TCDM_02122 Kinesin, Trypanosoma cruzi

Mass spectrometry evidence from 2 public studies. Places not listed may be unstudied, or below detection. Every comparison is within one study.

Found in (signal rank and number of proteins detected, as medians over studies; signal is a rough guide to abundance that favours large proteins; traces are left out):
- cultured cells (Trypanosoma cruzi with Rattus norvegicus) [rank 290 of 3100 (1 study)]
- cultured cells [rank 880 of 3400 (2 studies, 620 to 1100)]

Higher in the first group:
- Trypanosoma cruzi Sylvio X10 metacyclic trypomastigotes purified from culture vs Trypanosoma cruzi Sylvio X10 epimastigotes from axenic culture | metacyclic trypomastigotes vs epimastigotes | 3.9-fold (n=4)
- Trypanosoma cruzi Sylvio X10 amastigotes purified from infected H9-C2 cardiomyocyte cultures vs Trypanosoma cruzi Sylvio X10 epimastigotes from axenic culture | amastigotes vs epimastigotes | 2.1-fold (n=4)
- Trypanosoma cruzi Sylvio X10 cell culture-derived trypomastigotes from infected H9-C2 cardiomyocyte cultures vs Trypanosoma cruzi Sylvio X10 epimastigotes from axenic culture | cell-derived trypomastigotes vs epimastigotes | 2-fold (n=4)